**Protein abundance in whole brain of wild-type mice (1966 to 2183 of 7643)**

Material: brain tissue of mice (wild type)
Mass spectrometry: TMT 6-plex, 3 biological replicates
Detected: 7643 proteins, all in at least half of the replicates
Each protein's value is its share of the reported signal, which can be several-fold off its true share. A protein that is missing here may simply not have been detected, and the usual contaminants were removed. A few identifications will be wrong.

1966. Coro7, Coronin-7: 110 ppm
1967. Mobp, Myelin-associated oligodendrocyte basic protein: 110 ppm
1968. Esyt2, Extended synaptotagmin-2: 110 ppm
1969. Psmd14, 26S proteasome non-ATPase regulatory subunit 14: 110 ppm
1970. Rmdn3, Regulator of microtubule dynamics protein 3: 110 ppm
1971. Spg20, Spastic paraplegia 20, spartin (Troyer syndrome) homolog (Human), isoform CRA_b: 110 ppm
1972. Bltp3b, Bridge-like lipid transfer protein family member 3B: 110 ppm
1973. Cpne5, Copine-5: 110 ppm
1974. U2surp, U2 snRNP-associated SURP motif-containing protein: 110 ppm
1975. Pmm1, Phosphomannomutase 1: 110 ppm
1976. Snx30, Sorting nexin-30: 110 ppm
1977. Hnrnpll, Heterogeneous nuclear ribonucleoprotein L-like: 110 ppm
1978. Khdrbs1, KH domain-containing, RNA-binding, signal transduction-associated protein 1: 110 ppm
1979. Ica1, Islet cell autoantigen 1: 110 ppm
1980. Gpm6b, Glycoprotein m6b, isoform CRA_a: 110 ppm
1981. Pik3c3, Phosphatidylinositol 3-kinase catalytic subunit type 3: 110 ppm
1982. Csnk1g3, Casein kinase I isoform gamma-3: 110 ppm
1983. Jam3, Junctional adhesion molecule C: 110 ppm
1984. Ntrk2, BDNF/NT-3 growth factors receptor: 110 ppm
1985. Rpl23, Large ribosomal subunit protein uL14: 110 ppm
1986. Gabrb2, Gamma-aminobutyric acid receptor subunit beta-2: 110 ppm
1987. Wdr82, WD repeat-containing protein 82: 110 ppm
1988. Strip1, Putative uncharacterized protein: 110 ppm
1989. Cpne4, Copine-4: 110 ppm
1990. Ssrp1, FACT complex subunit SSRP1: 110 ppm
1991. Cops6, COP9 (Constitutive photomorphogenic) homolog, subunit 6 (Arabidopsis thaliana), isoform CRA_b: 110 ppm
1992. Atpaf1, ATP synthase mitochondrial F1 complex assembly factor 1: 110 ppm
1993. Sbds, Ribosome maturation protein SBDS: 110 ppm
1994. Gmpr, GMP reductase 1: 110 ppm
1995. Gabra3, Gamma-aminobutyric acid receptor subunit alpha-3: 110 ppm
1996. Reps1, RalBP1-associated Eps domain-containing protein 1: 110 ppm
1997. Mtrex, Exosome RNA helicase MTR4: 110 ppm
1998. Tpm1, Tpm1 protein: 110 ppm
1999. Kbtbd11, Kelch repeat and BTB domain-containing protein 11: 110 ppm
2000. Amer2, APC membrane recruitment protein 2: 110 ppm
2001. Hint2, Histidine triad nucleotide binding protein 2: 110 ppm
2002. Tbcb, Tubulin-folding cofactor B: 110 ppm
2003. Creld1, Cysteine-rich with EGF-like domains 1: 110 ppm
2004. Cmtr1, Cap-specific mRNA (nucleoside-2'-O-)-methyltransferase 1: 110 ppm
2005. Rnf20, E3 ubiquitin-protein ligase BRE1A: 110 ppm
2006. Pdp1, [Pyruvate dehydrogenase [acetyl-transferring]]-phosphatase 1, mitochondrial: 110 ppm
2007. Washc2, WASH complex subunit 2: 110 ppm
2008. Sema7a, Semaphorin-7A: 110 ppm
2009. Mtpn, Myotrophin: 110 ppm
2010. Atp13a1, Endoplasmic reticulum transmembrane helix translocase: 110 ppm
2011. Ablim3, Actin-binding LIM protein 3: 110 ppm
2012. Sec14l2, SEC14-like protein 2: 110 ppm
2013. Sort1, Sortilin: 110 ppm
2014. Hdac2, Histone deacetylase 2: 110 ppm
2015. Tu52, Clk2-Scamp3 protein: 110 ppm
2016. Sart1, U4/U6.U5 tri-snRNP-associated protein 1: 110 ppm
2017. Plxnd1, Plexin-D1: 110 ppm
2018. Slc24a2, Sodium/potassium/calcium exchanger 2: 110 ppm
2019. Copg2, Coatomer subunit gamma-2: 110 ppm
2020. Spg7, Mitochondrial inner membrane m-AAA protease component paraplegin: 110 ppm
2021. Lpgat1, MKIAA0205 protein: 110 ppm
2022. Prmt5, Protein arginine N-methyltransferase 5: 110 ppm
2023. Ccdc51, Mitochondrial potassium channel: 110 ppm
2024. Cavin1, Caveolae-associated protein 1: 110 ppm
2025. Edc4, Enhancer of mRNA decapping 4, isoform CRA_b: 110 ppm
2026. Bub3, Mitotic checkpoint protein BUB3: 110 ppm
2027. Mast1, Microtubule-associated serine/threonine-protein kinase 1: 110 ppm
2028. Ppp1r13b, Apoptosis-stimulating of p53 protein 1: 110 ppm
2029. Rock1, Rho-associated protein kinase 1: 110 ppm
2030. Nisch, Nischarin: 110 ppm
2031. Nid1, Nidogen-1: 110 ppm
2032. Rpl28, Large ribosomal subunit protein eL28: 110 ppm
2033. Lrba, Lipopolysaccharide-responsive and beige-like anchor protein: 110 ppm
2034. Jup, Junction plakoglobin: 110 ppm
2035. Lin7b, Protein lin-7 homolog B: 110 ppm
2036. Endod1, MKIAA0830 protein: 110 ppm
2037. Ech1, Delta(3,5)-Delta(2,4)-dienoyl-CoA isomerase, mitochondrial: 110 ppm
2038. Khdrbs3, KH domain-containing, RNA-binding, signal transduction-associated protein 3: 110 ppm
2039. Ndufs5, NADH dehydrogenase [ubiquinone] iron-sulfur protein 5: 110 ppm
2040. Pfdn6, Prefoldin subunit 6: 110 ppm
2041. Tcea1, Transcription elongation factor A protein 1: 110 ppm
2042. Asns, Asparagine synthetase: 110 ppm
2043. Actr10, Actin-related protein 10: 110 ppm
2044. Eef1e1, Eukaryotic translation elongation factor 1 epsilon-1: 110 ppm
2045. S100a5, Protein S100-A5: 110 ppm
2046. Tbcd, Tubulin-specific chaperone D: 110 ppm
2047. Ufd1l, Ubiquitin recognition factor in ER-associated degradation protein 1: 110 ppm
2048. Atp2c1, Calcium-transporting ATPase: 110 ppm
2049. Dkc1, Putative uncharacterized protein: 110 ppm
2050. Edf1, Endothelial differentiation-related factor 1: 110 ppm
2051. Csnk1e, Casein kinase I isoform epsilon: 110 ppm
2052. Golga5, Golgin subfamily A member 5: 110 ppm
2053. Znf512, Zinc finger protein 512: 110 ppm
2054. Prkar1b, cAMP-dependent protein kinase type I-beta regulatory subunit: 110 ppm
2055. Cspg5, Chondroitin sulfate proteoglycan 5: 110 ppm
2056. Atp6ap1, MFLJ00383 protein: 110 ppm
2057. Ephx2, Putative uncharacterized protein: 110 ppm
2058. Fgg, Putative uncharacterized protein: 110 ppm
2059. Hmgcl, Hydroxymethylglutaryl-CoA lyase, mitochondrial: 110 ppm
2060. Fam81a, Protein FAM81A: 110 ppm
2061. Glyr1, Putative oxidoreductase GLYR1: 110 ppm
2062. Slc4a1, Putative uncharacterized protein: 110 ppm
2063. Lman1, Putative uncharacterized protein: 110 ppm
2064. L2hgdh, L-2-hydroxyglutarate dehydrogenase, mitochondrial: 110 ppm
2065. Atl2, Atlastin-2: 110 ppm
2066. Supt5h, Transcription elongation factor SPT5: 110 ppm
2067. Clstn1, Calsyntenin-1: 110 ppm
2068. Ctps1, CTP synthase 1: 110 ppm
2069. Ankfy1, Ankyrin repeat and FYVE domain containing 1: 110 ppm
2070. Gng2, Guanine nucleotide-binding protein G(I)/G(S)/G(O) subunit gamma-2: 110 ppm
2071. Gstz1, Maleylacetoacetate isomerase: 110 ppm
2072. Ppp2r5a, Putative uncharacterized protein: 100 ppm
2073. Clpp, ATP-dependent Clp protease proteolytic subunit, mitochondrial: 100 ppm
2074. Grhpr, Glyoxylate reductase/hydroxypyruvate reductase: 100 ppm
2075. Lzts3, Leucine zipper putative tumor suppressor 3: 100 ppm
2076. Map2k7, Dual specificity mitogen-activated protein kinase kinase 7: 100 ppm
2077. Plppr4, Phospholipid phosphatase-related protein type 4: 100 ppm
2078. Pank4, 4'-phosphopantetheine phosphatase: 100 ppm
2079. Ppp6r2, SAPS domain family, member 2, isoform CRA_a: 100 ppm
2080. Timm13, Mitochondrial import inner membrane translocase subunit Tim13: 100 ppm
2081. Nup153, Nuclear pore complex protein Nup153: 100 ppm
2082. Guk1, Guanylate kinase: 100 ppm
2083. Eif3j2, Eukaryotic translation initiation factor 3 subunit J-B: 100 ppm
2084. Hnrnpul1, Heterogeneous nuclear ribonucleoprotein U-like protein 1: 100 ppm
2085. Bcs1l, Mitochondrial chaperone BCS1: 100 ppm
2086. Gorasp2, Putative uncharacterized protein: 100 ppm
2087. Pick1, PRKCA-binding protein: 100 ppm
2088. 9030624J02Rik, Protein 9030624J02Rik: 100 ppm
2089. Psmd5, 26S proteasome non-ATPase regulatory subunit 5: 100 ppm
2090. Map2k6, Dual specificity mitogen-activated protein kinase kinase 6: 100 ppm
2091. Rimbp2, RIMS-binding protein 2: 100 ppm
2092. Cd200, OX-2 membrane glycoprotein: 100 ppm
2093. Pgam5, Serine/threonine-protein phosphatase PGAM5, mitochondrial: 100 ppm
2094. Cnn3, Calponin-3: 100 ppm
2095. Eloc, Elongin-C: 100 ppm
2096. Ssbp1, Single-stranded DNA-binding protein: 100 ppm
2097. Hnrnpf, Heterogeneous nuclear ribonucleoprotein F: 100 ppm
2098. Slc39a10, Zinc transporter ZIP10: 100 ppm
2099. Nploc4, Nuclear protein localization protein 4 homolog: 100 ppm
2100. Aip, AH receptor-interacting protein: 100 ppm
2101. Nup155, MKIAA0791 protein: 100 ppm
2102. Ccdc22, Coiled-coil domain-containing protein 22: 100 ppm
2103. Pgap1, GPI inositol-deacylase: 100 ppm
2104. Mecr, Enoyl-[acyl-carrier-protein] reductase, mitochondrial: 100 ppm
2105. Luc7l3, Luc7-like protein 3: 100 ppm
2106. Dgkq, Diacylglycerol kinase theta: 100 ppm
2107. Th, Tyrosine 3-monooxygenase: 100 ppm
2108. Arglu1, Arginine and glutamate-rich protein 1: 100 ppm
2109. Katnal1, Katanin p60 ATPase-containing subunit A-like 1: 100 ppm
2110. Tecr, Very-long-chain enoyl-CoA reductase: 100 ppm
2111. H1fx, H1 histone family, member X: 100 ppm
2112. Smap2, Stromal membrane-associated protein 2: 100 ppm
2113. Dusp3, Dual-specificity protein phosphatase 3: 100 ppm
2114. Rpl35, Large ribosomal subunit protein uL29: 100 ppm
2115. Fkbp8, Peptidyl-prolyl cis-trans isomerase FKBP8: 100 ppm
2116. Sfxn1, Sideroflexin-1: 100 ppm
2117. Lrsam1, E3 ubiquitin-protein ligase LRSAM1: 100 ppm
2118. Dagla, Diacylglycerol lipase-alpha: 100 ppm
2119. Slc16a1, Monocarboxylate transporter 1: 100 ppm
2120. Aspa, Aspartoacylase: 100 ppm
2121. Itgb1, Integrin beta-1: 100 ppm
2122. Stat3, Signal transducer and activator of transcription 3: 100 ppm
2123. Arfgap2, ADP-ribosylation factor GTPase-activating protein 2: 100 ppm
2124. Ddt, D-dopachrome decarboxylase: 100 ppm
2125. Srsf4, Serine/arginine-rich-splicing factor 4: 100 ppm
2126. Efl1, Elongation factor-like GTPase 1: 100 ppm
2127. Tdrkh, Tdrkh protein: 100 ppm
2128. Lcmt1, Leucine carboxyl methyltransferase 1: 100 ppm
2129. Kit, Tyrosine-protein kinase receptor: 100 ppm
2130. Fgb, Fibrinogen, B beta polypeptide, isoform CRA_a: 100 ppm
2131. Timm10, Mitochondrial import inner membrane translocase subunit Tim10: 100 ppm
2132. Adam11, A disintegrin and metallopeptidase domain 11, isoform CRA_a: 100 ppm
2133. Mctp1, Multiple C2 and transmembrane domain-containing protein 1: 100 ppm
2134. Nup214, Nuclear pore complex protein Nup214: 100 ppm
2135. Ncln, BOS complex subunit NCLN: 100 ppm
2136. Pin1, Putative uncharacterized protein: 100 ppm
2137. Rpl8, Large ribosomal subunit protein uL2: 100 ppm
2138. Adar, Double-stranded RNA-specific adenosine deaminase: 100 ppm
2139. Dhx29, ATP-dependent RNA helicase DHX29: 100 ppm
2140. rps14, Ribosomal protein S14: 100 ppm
2141. Chmp2b, Charged multivesicular body protein 2b: 100 ppm
2142. Sgta, Small glutamine-rich tetratricopeptide repeat-containing protein alpha: 100 ppm
2143. Rufy1, RUN and FYVE domain-containing protein 1: 100 ppm
2144. Eif1ax, Eukaryotic translation initiation factor 1A, X-chromosomal: 100 ppm
2145. Pfdn5, Putative uncharacterized protein: 100 ppm
2146. Anpep, Aminopeptidase N: 100 ppm
2147. Mrpl11, Large ribosomal subunit protein uL11m: 100 ppm
2148. Dhodh, Dihydroorotate dehydrogenase (quinone), mitochondrial: 100 ppm
2149. Rims2, Regulating synaptic membrane exocytosis 2: 100 ppm
2150. Sord, Sorbitol dehydrogenase: 100 ppm
2151. Pdzd8, PDZ domain-containing protein 8: 100 ppm
2152. Ralbp1, Putative uncharacterized protein: 100 ppm
2153. Srpra, Signal recognition particle receptor subunit alpha: 100 ppm
2154. Hsd11b1, 11-beta-hydroxysteroid dehydrogenase 1: 100 ppm
2155. U2af2, Splicing factor U2AF 65 kDa subunit: 100 ppm
2156. Ndufab1, Acyl carrier protein: 100 ppm
2157. Rgs14, Regulator of G-protein signaling 14: 100 ppm
2158. Phkb, Phosphorylase b kinase regulatory subunit beta: 100 ppm
2159. Adgrb3, Adhesion G protein-coupled receptor B3: 100 ppm
2160. Acbd6, Acyl-Coenzyme A binding domain containing 6: 99 ppm
2161. Sqor, Sulfide:quinone oxidoreductase, mitochondrial: 99 ppm
2162. Rab8b, RAB8B, member RAS oncogene family: 99 ppm
2163. Rpl30, Large ribosomal subunit protein eL30: 99 ppm
2164. Tbca, Tubulin-specific chaperone A: 99 ppm
2165. Coro2a, Coronin: 99 ppm
2166. Rars2, Probable arginine--tRNA ligase, mitochondrial: 99 ppm
2167. Pabpn1, Polyadenylate-binding protein 2: 99 ppm
2168. Atg7, Putative uncharacterized protein: 99 ppm
2169. Jmy, Junction-mediating and -regulatory protein: 99 ppm
2170. Scn1b, Sodium channel regulatory subunit beta-1: 99 ppm
2171. Acss2, Acetyl-coenzyme A synthetase, cytoplasmic: 99 ppm
2172. mKIAA0684, MKIAA0684 protein: 99 ppm
2173. Aacs, Acetoacetyl-CoA synthetase: 99 ppm
2174. Rpl36a, Large ribosomal subunit protein eL42: 98 ppm
2175. Washc4, WASH complex subunit 4: 98 ppm
2176. Btf3l4, Btf3l4 protein: 98 ppm
2177. Slc1a6, Excitatory amino acid transporter 4: 98 ppm
2178. Atp5f1d, ATP synthase F(1) complex subunit delta, mitochondrial: 98 ppm
2179. Zmpste24, CAAX prenyl protease 1 homolog: 98 ppm
2180. Papss1, Bifunctional 3'-phosphoadenosine 5'-phosphosulfate synthase 1: 98 ppm
2181. Rps12, Small ribosomal subunit protein eS12: 98 ppm
2182. Mpi, Mannose-6-phosphate isomerase: 98 ppm
2183. Lrrfip1, Lrrfip1 protein: 98 ppm